Arabidopsis thaliana USP, UDP-sugar pyrophosphorylase

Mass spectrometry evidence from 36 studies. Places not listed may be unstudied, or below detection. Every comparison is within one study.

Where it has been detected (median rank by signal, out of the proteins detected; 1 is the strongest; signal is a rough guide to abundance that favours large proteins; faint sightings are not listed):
- root  rank 1400 of 6600 (5 studies, 1100 to 2600)
- shoot  rank 1300 of 5200 (4 studies, 470 to 2700)
- seed  rank 1300 of 4600 (2 studies, 88 to 2400)
- seedling  rank 1600 of 5000 (11 studies, middle half 1300 to 2000)
- cell suspension culture  rank 1600 of 4800 (1 study)
- dry seed  rank 1600 of 2800 (1 study)
- leaf epidermis  rank 1900 of 3700 (1 study)
- rosette  rank 2100 of 3800 (3 studies, 1500 to 2500)
- leaf  rank 1900 of 3100 (4 studies, 1800 to 2000)
- cultured cells  rank 2600 of 5100 (2 studies, 1500 to 3700)
- whole plant  rank 2500 of 4600 (5 studies, 2200 to 4600)

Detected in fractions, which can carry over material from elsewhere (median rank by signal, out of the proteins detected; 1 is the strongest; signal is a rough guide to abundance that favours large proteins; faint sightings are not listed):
- seed, polysomes  rank 1400 of 5300 (1 study)
- cell suspension culture, soluble fraction  rank 1600 of 6000 (1 study)
- seed, monosomes  rank 1800 of 6300 (1 study)

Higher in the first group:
- nitrogen starvation vs control with nitrogen, in Arabidopsis thaliana Col-0 plants: 1.6-fold (n=4)
- carbon starvation vs control with carbon, in atg5 knockout, in Arabidopsis thaliana plants: 1.5-fold (n=4)
- nitrogen starvation vs control with nitrogen, in atg5 knockout, in Arabidopsis thaliana plants: 1.5-fold (n=4)
- nitrogen starvation vs control with nitrogen, in atg7 knockout, in Arabidopsis thaliana plants: 1.6-fold (n=4); this study has 2 more such comparisons

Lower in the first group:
- 48 h vs 26 h after imbibition, in seeds of Arabidopsis thaliana Col-0: 2.1-fold (n=3)
- 72 h vs 48 h after imbibition, in seeds of Arabidopsis thaliana Col-0: 1.6-fold (n=3)